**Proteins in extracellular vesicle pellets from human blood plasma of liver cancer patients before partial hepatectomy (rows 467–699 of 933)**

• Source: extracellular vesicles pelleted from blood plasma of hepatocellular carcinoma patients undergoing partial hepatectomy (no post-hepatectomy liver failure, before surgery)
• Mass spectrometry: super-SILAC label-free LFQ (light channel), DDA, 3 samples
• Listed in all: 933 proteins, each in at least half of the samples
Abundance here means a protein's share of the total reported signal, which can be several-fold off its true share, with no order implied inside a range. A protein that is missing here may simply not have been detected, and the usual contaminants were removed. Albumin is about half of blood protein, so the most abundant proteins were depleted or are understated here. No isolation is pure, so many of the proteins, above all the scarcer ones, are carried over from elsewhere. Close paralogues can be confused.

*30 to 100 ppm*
gene name	protein name	annotated in
AARS1	Alanine--tRNA ligase, cytoplasmic	cytoplasm and nucleus
ABHD10	Palmitoyl-protein thioesterase ABHD10, mitochondrial	mitochondrion
ACAT1	Acetyl-CoA acetyltransferase, mitochondrial	mitochondrion
ACTR2	Actin-related protein 2	cytoplasm and cytoskeleton
ACTR3	Actin-related protein 3	cytoplasm and cytoskeleton
ADIRF	Adipogenesis regulatory factor	nucleus
AHNAK	Neuroblast differentiation-associated protein AHNAK	nucleus
AKAP12	A-kinase anchor protein 12	cytoplasm and cell cortex
ALDH1A1	Aldehyde dehydrogenase 1A1	cytoplasm and cytosol
ANP32A	Acidic leucine-rich nuclear phosphoprotein 32 family member A	nucleus and cytoplasm
ANP32B	Acidic leucine-rich nuclear phosphoprotein 32 family member B	nucleus and cytoplasm
ANXA3	Annexin A3	
AP1B1	AP-1 complex subunit beta-1	Golgi and cytoplasmic vesicle
APEH	Acylamino-acid-releasing enzyme	cytoplasm
APOC4	Apolipoprotein C-IV	secreted
ARF4	ADP-ribosylation factor 4	Golgi and membrane
ARF5	ADP-ribosylation factor 5	Golgi and cytoplasm
ATP1A1	Sodium/potassium-transporting ATPase subunit alpha-1	cell membrane and basolateral cell membrane
ATP2A2	Sarcoplasmic/endoplasmic reticulum calcium ATPase 2	endoplasmic reticulum and sarcoplasmic reticulum membrane
ATP5F1C	ATP synthase F(1) complex subunit gamma, mitochondrial	mitochondrion
ATP5MG	ATP synthase F(0) complex subunit g, mitochondrial	mitochondrion
ATP5PD	ATP synthase peripheral stalk subunit d, mitochondrial	mitochondrion
BANF1	Barrier-to-autointegration factor	nucleus and chromosome
BCCIP	BRCA2 and CDKN1A-interacting protein	nucleus and cytoplasm
BSG	Basigin	melanosome and cell membrane
BZW1	eIF5-mimic protein 2	
BZW2	eIF5-mimic protein 1	cytoplasm
CAD	Multifunctional protein CAD	cytoplasm and nucleus
CAND1	Cullin-associated NEDD8-dissociated protein 1	cytoplasm and nucleus
CAP1	Adenylyl cyclase-associated protein 1	cell membrane
CAPNS1	Calpain small subunit 1	cytoplasm and cell membrane
CAPRIN1	Caprin-1	cytoplasm and cytoplasmic ribonucleoprotein granule
CD44	CD44 antigen	cell membrane and cell projection
CDK1	Cyclin-dependent kinase 1	nucleus and cytoplasm
CDK2	Cyclin-dependent kinase 2	cytoplasm and cytoskeleton
CIRBP	Cold-inducible RNA-binding protein	nucleus and nucleoplasm
CKMT1A	Creatine kinase U-type, mitochondrial	mitochondrion
CLIC1	Chloride intracellular channel protein 1	nucleus and cytoplasm
COX4I1	Cytochrome c oxidase subunit 4 isoform 1, mitochondrial	mitochondrion
CPN1	Carboxypeptidase N catalytic chain	secreted and extracellular space
CRABP2	Cellular retinoic acid-binding protein 2	cytoplasm and endoplasmic reticulum
CS	Citrate synthase, mitochondrial	mitochondrion
CSE1L	Exportin-2	cytoplasm and nucleus
CSNK2A1/CSNK2A3	Casein kinase II subunit alpha	nucleus
CSNK2B	Casein kinase II subunit beta	nucleus
CSTB	Cystatin-B	cytoplasm and nucleus
CTNNB1	Catenin beta-1	cytoplasm and nucleus
CTSD	Cathepsin D	lysosome and melanosome
CTTN	Src substrate cortactin	cytoplasm and cytoskeleton
CYCS	Cytochrome c	mitochondrion
DDB1	DNA damage-binding protein 1	cytoplasm and nucleus
DDX17	Probable ATP-dependent RNA helicase DDX17	nucleus and nucleolus
DDX18	ATP-dependent RNA helicase DDX18	nucleus and nucleolus
DLAT	Dihydrolipoyllysine-residue acetyltransferase component of pyruvate dehydrogenase complex, mitochondrial	mitochondrion
DLD	Dihydrolipoyl dehydrogenase, mitochondrial	mitochondrion and nucleus
DSTN	Destrin	
DYNC1H1	Cytoplasmic dynein 1 heavy chain 1	cytoplasm and cytoskeleton
DYNLL2	Dynein light chain 2, cytoplasmic	cytoplasm and cytoskeleton
ECI1	Enoyl-CoA delta isomerase 1, mitochondrial	mitochondrion
EFTUD2	116 kDa U5 small nuclear ribonucleoprotein component	nucleus
EIF3A	Eukaryotic translation initiation factor 3 subunit A	cytoplasm
EIF3B	Eukaryotic translation initiation factor 3 subunit B	cytoplasm and stress granule
EIF3C/EIF3CL	Eukaryotic translation initiation factor 3 subunit C	cytoplasm
EIF3E	Eukaryotic translation initiation factor 3 subunit E	cytoplasm and nucleus
EIF3I	Eukaryotic translation initiation factor 3 subunit I	cytoplasm
EIF4E	Eukaryotic translation initiation factor 4E	cytoplasm and p-body
EIF4G1	Eukaryotic translation initiation factor 4 gamma 1	cytoplasm and nucleus
ELAVL1	ELAV-like protein 1	cytoplasm and nucleus
ENO2	Gamma-enolase	cytoplasm and cell membrane
ENSA	Alpha-endosulfine	cytoplasm
EPRS1	Bifunctional glutamate/proline--tRNA ligase	cytoplasm and cytosol
ERP29	Endoplasmic reticulum resident protein 29	endoplasmic reticulum and melanosome
ESD	S-formylglutathione hydrolase	cytoplasm and cytoplasmic vesicle
ETFA	Electron transfer flavoprotein subunit alpha, mitochondrial	mitochondrion
F8	Coagulation factor VIII	secreted and extracellular space
FARSB	Phenylalanine--tRNA ligase beta subunit	cytoplasm
FBL	rRNA 2'-O-methyltransferase fibrillarin	nucleus and nucleolus
FGL1	Fibrinogen-like protein 1	secreted
FLNB	Filamin-B	cytoplasm and cell cortex
FLNC	Filamin-C	cytoplasm and membrane
FXR1	RNA-binding protein FXR1	cytoplasm and cytoplasmic ribonucleoprotein granule
GANAB	Neutral alpha-glucosidase AB	endoplasmic reticulum and Golgi
GART	Trifunctional purine biosynthetic protein adenosine-3	
GGH	Gamma-glutamyl hydrolase	secreted and extracellular space
GLRX3	Glutaredoxin-3	cytoplasm and cytosol
GLUD1/GLUD2	Glutamate dehydrogenase 1, mitochondrial	mitochondrion and endoplasmic reticulum
GNAI2	Guanine nucleotide-binding protein G(i) subunit alpha-2	cytoplasm and cytoskeleton
GNAS	Guanine nucleotide-binding protein G(s) subunit alpha isoforms short	cell membrane
GOT2	Aspartate aminotransferase, mitochondrial	mitochondrion and cell membrane
GRB2	Growth factor receptor-bound protein 2	nucleus and cytoplasm
GSR	Glutathione reductase, mitochondrial	mitochondrion and cytoplasm
GSTO1	Glutathione S-transferase omega-1	cytoplasm and cytosol
H1-2	Histone H1.2	nucleus and chromosome
HABP2	Factor VII-activating protease	secreted
HADHA	Trifunctional enzyme subunit alpha, mitochondrial	mitochondrion
HARS1	Histidine--tRNA ligase, cytoplasmic	cytoplasm
HDLBP	Vigilin	cytoplasm and nucleus
HELLS	Lymphoid-specific helicase	nucleus
HNRNPAB	Heterogeneous nuclear ribonucleoprotein A/B	nucleus and cytoplasm
HSPA4	Heat shock 70 kDa protein 4	cytoplasm
HSPG2	Basement membrane-specific heparan sulfate proteoglycan core protein	secreted and extracellular space
HSPH1	Heat shock protein 105 kDa	cytoplasm
HYOU1	Hypoxia up-regulated protein 1	endoplasmic reticulum
IDH1	Isocitrate dehydrogenase [NADP] cytoplasmic	cytoplasm and cytosol
IDH2	Isocitrate dehydrogenase [NADP], mitochondrial	mitochondrion
IGFALS	Insulin-like growth factor-binding protein complex acid labile subunit	secreted and extracellular space
IGKV1-16	Immunoglobulin kappa variable 1-16	secreted and cell membrane
IGLL1	Immunoglobulin lambda-like polypeptide 1	endoplasmic reticulum and secreted
ILF2	Interleukin enhancer-binding factor 2	nucleus and nucleolus
IMMT	MICOS complex subunit MIC60	mitochondrion
IMPA1	Inositol monophosphatase 1	cytoplasm
IQGAP1	Ras GTPase-activating-like protein IQGAP1	cell membrane and nucleus
KIF5B	Kinesin-1 heavy chain	cytoplasm and cytoskeleton
LAMP1	Lysosome-associated membrane glycoprotein 1	lysosome and endosome membrane
LTA4H	Leukotriene A-4 hydrolase	cytoplasm
LUC7L2	Putative RNA-binding protein Luc7-like 2	nucleus and nucleoplasm
MAP4	Microtubule-associated protein 4	cytoplasm and cytoskeleton
MAPRE1	Microtubule-associated protein RP/EB family member 1	cytoplasm and cytoskeleton
MATR3	Matrin-3	nucleus
MDH1	Malate dehydrogenase, cytoplasmic	cytoplasm and cytosol
MIF	Macrophage migration inhibitory factor	secreted and cytoplasm
MRPL12	Large ribosomal subunit protein bL12m	mitochondrion
MSI2	RNA-binding protein Musashi homolog 2	cytoplasm
MTAP	S-methyl-5'-thioadenosine phosphorylase	cytoplasm and nucleus
MTHFD1	C-1-tetrahydrofolate synthase, cytoplasmic	cytoplasm
MTPN	Myotrophin	cytoplasm and nucleus
MYDGF	Myeloid-derived growth factor	secreted and endoplasmic reticulum
MYL12A/MYL12B/MYL9	Myosin regulatory light chain 12A	
NDUFA5	NADH dehydrogenase [ubiquinone] 1 alpha subcomplex subunit 5	mitochondrion
NONO	Non-POU domain-containing octamer-binding protein	nucleus and nucleolus
NPEPPS	Puromycin-sensitive aminopeptidase	cytoplasm and cytosol
NQO1	NAD(P)H dehydrogenase [quinone] 1	cytoplasm and cytosol
NUP62	Nuclear pore glycoprotein p62	nucleus and nuclear pore complex
OAT	Ornithine aminotransferase, mitochondrial	mitochondrion
OLA1	Obg-like ATPase 1	cytoplasm and nucleus
PARK7	Parkinson disease protein 7	cell membrane and cytoplasm
PDHB	Pyruvate dehydrogenase E1 component subunit beta, mitochondrial	mitochondrion
PDIA5	Protein disulfide-isomerase A5	endoplasmic reticulum
PFAS	Phosphoribosylformylglycinamidine synthase	cytoplasm
PFDN2	Prefoldin subunit 2	nucleus and cytoplasm
PFKP	ATP-dependent 6-phosphofructokinase, platelet type	cytoplasm
PGAM1/PGAM2	Phosphoglycerate mutase 1	
PHB1	Prohibitin 1	mitochondrion and nucleus
PLEC	Plectin	cytoplasm and cytoskeleton
PLS1	Plastin-1	cytoplasm and cell projection
PLS3	Plastin-3	cytoplasm
PNN	Pinin	nucleus and cell junction
PPID	Peptidyl-prolyl cis-trans isomerase D	cytoplasm and nucleus
PRKAR1A	cAMP-dependent protein kinase type I-alpha regulatory subunit	cell membrane
PRMT1	Protein arginine N-methyltransferase 1	nucleus and nucleoplasm
PRPF40A	Pre-mRNA-processing factor 40 homolog A	nucleus
PRPS1	Ribose-phosphate pyrophosphokinase 1	
PSMA1	Proteasome subunit alpha type-1	cytoplasm and nucleus
PSMA7	Proteasome subunit alpha type-7	cytoplasm and nucleus
PSMC2	26S proteasome regulatory subunit 7	cytoplasm
PSMC5	26S proteasome regulatory subunit 8	cytoplasm and nucleus
PSMD13	26S proteasome non-ATPase regulatory subunit 13	
PSMD2	26S proteasome non-ATPase regulatory subunit 2	
PSMD6	26S proteasome non-ATPase regulatory subunit 6	
PSMD8	26S proteasome non-ATPase regulatory subunit 8	
PSME3	Proteasome activator complex subunit 3	nucleus and cytoplasm
PTBP3	Polypyrimidine tract-binding protein 3	
PUF60	Poly(U)-binding-splicing factor PUF60	nucleus
PYCR1	Pyrroline-5-carboxylate reductase 1, mitochondrial	mitochondrion
PYGB	Glycogen phosphorylase, brain form	
PYGL	Glycogen phosphorylase, liver form	cytoplasm and cytosol
RARS1	Arginine--tRNA ligase, cytoplasmic	cytoplasm and cytosol
RBP1	Retinol-binding protein 1	cytoplasm and lipid droplet
RPA1	Replication protein A 70 kDa DNA-binding subunit	nucleus and pml body
RPL10A	Large ribosomal subunit protein uL1	cytoplasm
RPL17	Large ribosomal subunit protein uL22	cytoplasm
RPL26	Large ribosomal subunit protein uL24	cytoplasm
RPL27A	Large ribosomal subunit protein uL15	cytoplasm
RPL29	Large ribosomal subunit protein eL29	cytoplasm
RPL30	Large ribosomal subunit protein eL30	cytoplasm
RPL31	Large ribosomal subunit protein eL31	cytoplasm
RPL34	Large ribosomal subunit protein eL34	cytoplasm and cytosol
RPL35A	Large ribosomal subunit protein eL33	cytoplasm
RPL7A	Large ribosomal subunit protein eL8	cytoplasm
RPL8	Large ribosomal subunit protein uL2	cytoplasm
RPL9	Large ribosomal subunit protein uL6	cytoplasm
RPN1	Dolichyl-diphosphooligosaccharide--protein glycosyltransferase subunit 1	endoplasmic reticulum and melanosome
RPS13	Small ribosomal subunit protein uS15	cytoplasm and nucleus
RPS15A	Small ribosomal subunit protein uS8	cytoplasm and nucleus
RPS25	Small ribosomal subunit protein eS25	cytoplasm
RPS27L	Ribosomal protein eS27-like	
RPS9	Small ribosomal subunit protein uS4	cytoplasm and nucleus
RTCB	RNA-splicing ligase RtcB homolog	nucleus and cytoplasm
RUVBL1	RuvB-like 1	nucleus and nucleoplasm
S100A11	Protein S100-A11	cytoplasm and nucleus
S100A6	Protein S100-A6	nucleus and cytoplasm
SAA1	Serum amyloid A-1 protein	secreted
SAE1	SUMO-activating enzyme subunit 1	nucleus
SARNP	SAP domain-containing ribonucleoprotein	nucleus
SCP2	Sterol carrier protein 2	peroxisome and cytoplasm
SEPTIN2	Septin-2	cytoplasm and cytoskeleton
SERBP1	SERPINE1 mRNA-binding protein 1	cytoplasm and nucleus
SET/SETSIP	Protein SET	cytoplasm and cytosol
SLC3A2	Amino acid transporter heavy chain SLC3A2	apical cell membrane and cell membrane
SMU1	WD40 repeat-containing protein SMU1	cytoplasm and nucleus
SNRNP200	U5 small nuclear ribonucleoprotein 200 kDa helicase	nucleus
SNRPC	U1 small nuclear ribonucleoprotein C	nucleus
SNRPD3	Small nuclear ribonucleoprotein Sm D3	cytoplasm and cytosol
SPTBN1	Spectrin beta chain, non-erythrocytic 1	cytoplasm and cytoskeleton
SRP68	Signal recognition particle subunit SRP68	cytoplasm and nucleus
SRP72	Signal recognition particle subunit SRP72	cytoplasm and endoplasmic reticulum
SRSF9	Serine/arginine-rich splicing factor 9	nucleus
SSB	Lupus La protein	nucleus
SSBP1	Single-stranded DNA-binding protein, mitochondrial	mitochondrion
SSRP1	FACT complex subunit SSRP1	nucleus and nucleolus
STRAP	Serine-threonine kinase receptor-associated protein	cytoplasm and nucleus
SUCLG1	Succinate--CoA ligase [ADP/GDP-forming] subunit alpha, mitochondrial	mitochondrion
SUPT16H	FACT complex subunit SPT16	nucleus and chromosome
TAGLN2	Transgelin-2	
TARS1	Threonine--tRNA ligase 1, cytoplasmic	cytoplasm
TBCA	Tubulin-specific chaperone A	cytoplasm and cytoskeleton
TCOF1	Treacle protein	nucleus and nucleolus
TFRC	Transferrin receptor protein 1	cell membrane and melanosome
TLN1	Talin-1	cell projection and ruffle membrane
TMED10	Transmembrane emp24 domain-containing protein 10	endoplasmic reticulum and Golgi
TNPO1	Transportin-1	cytoplasm and nucleus
TOMM70	Mitochondrial import receptor subunit TOM70	mitochondrion
TPM1	Tropomyosin alpha-1 chain	cytoplasm and cytoskeleton
TPM2	Tropomyosin beta chain	cytoplasm and cytoskeleton
TPT1	Translationally-controlled tumor protein	cytoplasm
TRIM28	Transcription intermediary factor 1-beta	nucleus
TUFM	Elongation factor Tu, mitochondrial	mitochondrion
TXNDC17	Thioredoxin domain-containing protein 17	cytoplasm
UGGT1	UDP-glucose:glycoprotein glucosyltransferase 1	endoplasmic reticulum
UQCRC1	Cytochrome b-c1 complex subunit 1, mitochondrial	mitochondrion
WDR1	WD repeat-containing protein 1	cytoplasm and cytoskeleton
XRCC6	X-ray repair cross-complementing protein 6	nucleus and chromosome
YBX1	Y-box-binding protein 1	cytoplasm and nucleus